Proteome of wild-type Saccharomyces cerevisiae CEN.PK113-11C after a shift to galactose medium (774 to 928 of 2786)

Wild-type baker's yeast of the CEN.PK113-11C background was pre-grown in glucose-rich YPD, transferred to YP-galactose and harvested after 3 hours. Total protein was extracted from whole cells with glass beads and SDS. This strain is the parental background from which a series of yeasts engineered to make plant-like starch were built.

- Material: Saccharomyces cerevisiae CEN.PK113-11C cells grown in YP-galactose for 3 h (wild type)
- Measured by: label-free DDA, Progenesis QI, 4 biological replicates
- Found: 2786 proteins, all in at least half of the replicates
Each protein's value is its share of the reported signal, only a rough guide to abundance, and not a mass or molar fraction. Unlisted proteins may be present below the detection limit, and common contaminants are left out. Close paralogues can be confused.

| rank | gene name | protein id | description | amount (%) |
| --- | --- | --- | --- | --- |
| 774 | CENPK1137D_637 | N1P1G1 | Translation machinery-associated protein 7 | 0.014 |
| 775 | CENPK1137D_558 | N1NZD3 | YLR179Cp-like protein | 0.014 |
| 776 | CENPK1137D_3324 | N1P4S4 | Ymr31p | 0.014 |
| 777 | CENPK1137D_1962 | N1P2Q7 | Argininosuccinate synthase | 0.014 |
| 778 | CENPK1137D_3873 | N1PAC3 | Pst1p | 0.014 |
| 779 | CENPK1137D_5181 | N1P2J2 | Coatomer subunit epsilon | 0.014 |
| 780 | CENPK1137D_2698 | N1NY64 | Uncharacterized protein | 0.013 |
| 781 | CENPK1137D_5446 | N1P3B6 | Fsh1p | 0.013 |
| 782 | CENPK1137D_746 | N1P043 | Fructose-1,6-bisphosphatase | 0.013 |
| 783 | CENPK1137D_2897 | N1P1V8 | ATP-dependent RNA helicase DBP3 | 0.013 |
| 784 | CENPK1137D_2443 | N1NXN4 | Brx1p | 0.013 |
| 785 | CENPK1137D_4166 | N1P6Z0 | Mrps28p | 0.013 |
| 786 | CENPK1137D_4343 | N1PAL7 | Phosphotransferase | 0.013 |
| 787 | CENPK1137D_3097 | N1P2C2 | YGR130C-like protein | 0.013 |
| 788 | CENPK1137D_3730 | N1P7N5 | Dolichyl-phosphate-mannose--protein mannosyltransferase | 0.013 |
| 789 | CENPK1137D_2459 | N1NZ60 | ribose-phosphate diphosphokinase | 0.013 |
| 790 | CENPK1137D_994 | N1NZB9 | Actin-related protein 2/3 complex subunit 4 | 0.013 |
| 791 | CENPK1137D_1409 | N1P092 | Small ribosomal subunit protein uS7m | 0.013 |
| 792 | CENPK1137D_4634 | N1P8D4 | Ist2p | 0.013 |
| 793 | CENPK1137D_4875 | N1P9Q1 | Ede1p | 0.013 |
| 794 | CENPK1137D_476 | N1NZK1 | Glutamate pyruvate transaminase | 0.013 |
| 795 | CENPK1137D_2918 | N1P9R5 | Sds23p | 0.013 |
| 796 | CENPK1137D_395 | N1P680 | NADH-cytochrome b5 reductase | 0.013 |
| 797 | CENPK1137D_1092 | N1P2S7 | Methylenetetrahydrofolate dehydrogenase [NAD(+)] | 0.013 |
| 798 | CENPK1137D_218 | N1NYJ6 | Sso2p | 0.013 |
| 799 | CENPK1137D_5195 | N1P9C9 | Actin-related protein 2/3 complex subunit 5 | 0.013 |
| 800 | CENPK1137D_2549 | N1NZC3 | Rfa2p | 0.013 |
| 801 | CENPK1137D_4208 | N1PAJ0 | homocitrate synthase | 0.013 |
| 802 | CENPK1137D_2080 | N1NWH7 | Casein kinase II subunit alpha | 0.013 |
| 803 | CENPK1137D_3857 | N1P4J6 | 3-hydroxyisobutyryl-CoA hydrolase, mitochondrial | 0.013 |
| 804 | CENPK1137D_2855 | N1P5D0 | RNA helicase | 0.013 |
| 805 | CENPK1137D_1388 | N1P169 | Sfc1p | 0.013 |
| 806 | CENPK1137D_119 | N1NXA9 | Yta12p | 0.013 |
| 807 | CENPK1137D_1295 | N1P8L4 | Aconitate hydratase, mitochondrial | 0.013 |
| 808 | CENPK1137D_3894 | N1P6I4 | Tps2p | 0.013 |
| 809 | CENPK1137D_576 | N1NZT2 | Pwp1p | 0.013 |
| 810 | PIM1 | N1P905 | Lon protease homolog, mitochondrial | 0.013 |
| 811 | CENPK1137D_2113 | N1NWX9 | Ribose-5-phosphate isomerase | 0.013 |
| 812 | CENPK1137D_2310 | N1NWX7 | Ribosome biogenesis regulatory protein | 0.013 |
| 813 | CENPK1137D_3246 | N1P465 | Scw4p | 0.013 |
| 814 | CENPK1137D_1132 | N1P2W0 | Protein CASP | 0.012 |
| 815 | CENPK1137D_3766 | N1P5T5 | Tsr1p | 0.012 |
| 816 | CENPK1137D_269 | N1NXM1 | rRNA biogenesis protein RRP5 | 0.012 |
| 817 | CENPK1137D_4374 | N1P7U0 | ATP-dependent RNA helicase DHH1 | 0.012 |
| 818 | CENPK1137D_3393 | N1PA27 | Aim13p | 0.012 |
| 819 | CENPK1137D_4629 | N1P8D0 | Mis1p | 0.012 |
| 820 | CENPK1137D_412 | N1P0W9 | Carnitine O-acetyltransferase, mitochondrial | 0.012 |
| 821 | CENPK1137D_5390 | N1P9K1 | Osh7p | 0.012 |
| 822 | CENPK1137D_4887 | N1P7D9 | Pyridoxal phosphate homeostasis protein | 0.012 |
| 823 | AtSS2_o-FLAG | AtSS2_o-FLAG | A. thaliana starch synthase 2 with FLAG tag_USER cloning construct_At3g01180 | 0.012 |
| 824 | CENPK1137D_4002 | N1P4W3 | Succinate dehydrogenase [ubiquinone] cytochrome b small subunit | 0.012 |
| 825 | CENPK1137D_3185 | N1P648 | Crm1p | 0.012 |
| 826 | CENPK1137D_2604 | N1NZH1 | Mck1p | 0.012 |
| 827 | CENPK1137D_2991 | N1P3F1 | V-type proton ATPase subunit F | 0.012 |
| 828 | CENPK1137D_3663 | N1PA81 | Translation machinery-associated protein 20 | 0.012 |
| 829 | CENPK1137D_2531 | N1NWH5 | Pga2p | 0.012 |
| 830 | CENPK1137D_4061 | N1P6M9 | Large ribosomal subunit protein uL5m | 0.012 |
| 831 | CENPK1137D_1023 | N1P0G3 | Ypt52p | 0.012 |
| 832 | CENPK1137D_4984 | N1P937 | Replication protein A subunit | 0.012 |
| 833 | CENPK1137D_3688 | N1PA86 | 4-nitrophenylphosphatase | 0.012 |
| 834 | CENPK1137D_2142 | N1P355 | Ubiquitin carboxyl-terminal hydrolase 2 | 0.012 |
| 835 | CENPK1137D_4591 | N1P806 | Probable quinone oxidoreductase | 0.012 |
| 836 | CENPK1137D_1880 | N1NW71 | DNA-directed RNA polymerases I, II, and III subunit RPABC2 | 0.012 |
| 837 | CENPK1137D_1114 | N1NZL4 | Calcineurin subunit B | 0.012 |
| 838 | CENPK1137D_353 | N1NYW3 | Pse1p | 0.012 |
| 839 | CENPK1137D_5207 | N1P4J0 | ATP-dependent rRNA helicase RRP3 | 0.012 |
| 840 | CENPK1137D_1365 | N1P8R7 | GPN-loop GTPase | 0.012 |
| 841 | CENPK1137D_3050 | N1P5T8 | Mrp13p | 0.012 |
| 842 | CENPK1137D_3418 | N1PA32 | 60S ribosomal protein L29 | 0.012 |
| 843 | CENPK1137D_3775 | N1P7S3 | 1-acyl-sn-glycerol-3-phosphate acyltransferase | 0.012 |
| 844 | CENPK1137D_2593 | N1NXY4 | Mkt1p | 0.012 |
| 845 | CENPK1137D_163 | N1NYF0 | Rrb1p | 0.012 |
| 846 | CENPK1137D_2301 | N1NVY3 | Rdl2p | 0.012 |
| 847 | CENPK1137D_1312 | N1P3C9 | Translation machinery-associated protein 22 | 0.012 |
| 848 | CENPK1137D_406 | N1NZC7 | Tubulin alpha chain | 0.012 |
| 849 | CENPK1137D_565 | N1P6S0 | Ribosomal RNA small subunit methyltransferase NEP1 | 0.012 |
| 850 | ARO1 | N1P6D0 | Pentafunctional AROM polypeptide | 0.012 |
| 851 | CENPK1137D_842 | N1P218 | Sfi1p | 0.012 |
| 852 | CENPK1137D_2634 | N1NZJ8 | Leukotriene A(4) hydrolase | 0.012 |
| 853 | CENPK1137D_3147 | N1P2G4 | Mitochondrial import inner membrane translocase subunit | 0.012 |
| 854 | CENPK1137D_225 | N1P5R9 | Glycine cleavage system P protein | 0.011 |
| 855 | CENPK1137D_5376 | N1P336 | ribose-phosphate diphosphokinase | 0.011 |
| 856 | CENPK1137D_5070 | N1P975 | Actin cytoskeleton-regulatory complex protein PAN1 | 0.011 |
| 857 | CENPK1137D_2595 | N1NXI0 | Actin cytoskeleton-regulatory complex protein END3 | 0.011 |
| 858 | CENPK1137D_3866 | N1P665 | Bap3p | 0.011 |
| 859 | CENPK1137D_70 | N1P5D6 | Superoxide dismutase 1 copper chaperone | 0.011 |
| 860 | CENPK1137D_3598 | N1PA68 | Fmp10p | 0.011 |
| 861 | CENPK1137D_2935 | N1P5J5 | Uncharacterized protein | 0.011 |
| 862 | CENPK1137D_3756 | N1P5S4 | Endoplasmic reticulum transmembrane protein | 0.011 |
| 863 | CENPK1137D_2369 | N1NZ02 | Msc6p | 0.011 |
| 864 | CENPK1137D_1514 | N1P0K1 | Pho86p | 0.011 |
| 865 | CENPK1137D_3289 | N1P4M8 | 5'-3' exoribonuclease 1 | 0.011 |
| 866 | CENPK1137D_4432 | N1P637 | General transcriptional corepressor TUP1 | 0.011 |
| 867 | CENPK1137D_5254 | N1P146 | Gga2p | 0.011 |
| 868 | CENPK1137D_4572 | N1P6E8 | Etr1p | 0.011 |
| 869 | CENPK1137D_1442 | N1P3R4 | Mitochondrial genome maintenance protein MGM101 | 0.011 |
| 870 | ERB1 | N1P5E6 | Ribosome biogenesis protein ERB1 | 0.011 |
| 871 | CENPK1137D_2216 | N1NVU9 | Metacaspase-1 | 0.011 |
| 872 | CENPK1137D_4319 | N1P7N3 | Glutamate synthase [NADH] | 0.011 |
| 873 | CENPK1137D_762 | N1P1U0 | Ccw14p | 0.011 |
| 874 | CENPK1137D_2476 | N1NWE8 | Glycine zipper 2TM domain-containing protein | 0.011 |
| 875 | CENPK1137D_340 | N1P626 | YMR295C-like protein | 0.011 |
| 876 | CENPK1137D_853 | N1P014 | Mitochondrial import inner membrane translocase subunit TIM14 | 0.011 |
| 877 | CENPK1137D_2875 | N1P5E5 | Lsg1p | 0.011 |
| 878 | CENPK1137D_5292 | N1P4S0 | Rpc10p | 0.011 |
| 879 | CENPK1137D_3252 | N1P2S5 | Erv29p | 0.011 |
| 880 | CENPK1137D_1954 | N1NY13 | Mrpl40p | 0.011 |
| 881 | CENPK1137D_2928 | N1P9R9 | Transcription elongation factor | 0.011 |
| 882 | CENPK1137D_1428 | N1P1A8 | Xpt1p | 0.011 |
| 883 | CENPK1137D_4224 | N1P7C9 | Sxm1p | 0.011 |
| 884 | CENPK1137D_4148 | N1PAH8 | asparaginase | 0.011 |
| 885 | CENPK1137D_58 | N1NY73 | Sugar phosphate phosphatase | 0.011 |
| 886 | CENPK1137D_3759 | N1P613 | Cytochrome c oxidase subunit 7A | 0.011 |
| 887 | CENPK1137D_4172 | N1P5B6 | Mrp1p | 0.011 |
| 888 | CENPK1137D_3173 | N1P9Y3 | Probable electron transfer flavoprotein subunit beta | 0.011 |
| 889 | CENPK1137D_5198 | N1P226 | Cic1p | 0.011 |
| 890 | CENPK1137D_1510 | N1P939 | Mtc1p | 0.011 |
| 891 | CENPK1137D_1138 | N1P0N4 | Ebp2p | 0.011 |
| 892 | CENPK1137D_3456 | N1P4U6 | Aspartokinase | 0.011 |
| 893 | CENPK1137D_4505 | N1P999 | Rvs161p | 0.011 |
| 894 | CENPK1137D_489 | N1NY57 | 3beta-hydroxysteroid 3-dehydrogenase | 0.011 |
| 895 | CENPK1137D_3156 | N1P3X1 | Nif3p | 0.011 |
| 896 | CENPK1137D_686 | N1P003 | Mrpl15p | 0.011 |
| 897 | CENPK1137D_3407 | N1P394 | Lsb3p | 0.011 |
| 898 | CENPK1137D_1016 | N1P0U9 | Large ribosomal subunit protein mL50 | 0.011 |
| 899 | CENPK1137D_1233 | N1P0U8 | S-formylglutathione hydrolase | 0.011 |
| 900 | CENPK1137D_2853 | N1P9P0 | Nab2p | 0.011 |
| 901 | CENPK1137D_2968 | N1P9T4 | Cse1p | 0.011 |
| 902 | CENPK1137D_4694 | N1P8I7 | Small ribosomal subunit protein uS9m | 0.011 |
| 903 | CENPK1137D_442 | N1P0Z8 | Erg3p | 0.01 |
| 904 | CENPK1137D_2194 | N1NYK0 | Ferrochelatase | 0.01 |
| 905 | CENPK1137D_966 | N1P0N7 | Nfu1p | 0.01 |
| 906 | CENPK1137D_1462 | N1P3U1 | Cps1p | 0.01 |
| 907 | CENPK1137D_3653 | N1PA79 | Dolichyl-diphosphooligosaccharide--protein glycosyltransferase subunit WBP1 | 0.01 |
| 908 | CENPK1137D_3129 | N1P458 | Mrps35p | 0.01 |
| 909 | CENPK1137D_427 | N1P0Y4 | Large ribosomal subunit protein uL4m | 0.01 |
| 910 | CENPK1137D_2227 | N1P3F6 | DNA-directed RNA polymerases I, II, and III subunit RPABC5 | 0.01 |
| 911 | CENPK1137D_500 | N1P6K6 | Mitogen-activated protein kinase | 0.01 |
| 912 | CENPK1137D_4219 | N1P7C4 | ATPase inhibitor, mitochondrial | 0.01 |
| 913 | CENPK1137D_4943 | N1PAY7 | Rbg1p | 0.01 |
| 914 | CENPK1137D_3049 | N1P3Y3 | Translation initiation factor eIF2B subunit delta | 0.01 |
| 915 | CENPK1137D_1993 | N1NWR8 | Gre2p | 0.01 |
| 916 | CENPK1137D_4581 | N1P800 | Sco1p | 0.01 |
| 917 | CENPK1137D_318 | N1NYS6 | Dsk2p | 0.01 |
| 918 | CENPK1137D_2580 | N1NXG7 | Ras2p | 0.01 |
| 919 | CENPK1137D_4393 | N1PAM7 | DNA-directed RNA polymerase subunit | 0.01 |
| 920 | CENPK1137D_5027 | N1P455 | F-actin-capping protein subunit beta | 0.01 |
| 921 | CENPK1137D_1914 | N1NXY7 | 60S ribosome subunit biogenesis protein NIP7 | 0.01 |
| 922 | CENPK1137D_2107 | N1P326 | Vps21p | 0.01 |
| 923 | CENPK1137D_3644 | N1P5M6 | Vacuolar protein 8 | 0.01 |
| 924 | CENPK1137D_4454 | N1P7Y8 | ER membrane protein complex subunit 1 | 0.01 |
| 925 | YTM1 | N1P3M1 | Ribosome biogenesis protein YTM1 | 0.01 |
| 926 | CENPK1137D_1167 | N1P2Z2 | Tgl1p | 0.01 |
| 927 | CENPK1137D_972 | N1P2F6 | YKL033W-A-like protein | 0.0099 |
| 928 | CENPK1137D_3135 | N1P603 | LSO1/LSO2 domain-containing protein | 0.0099 |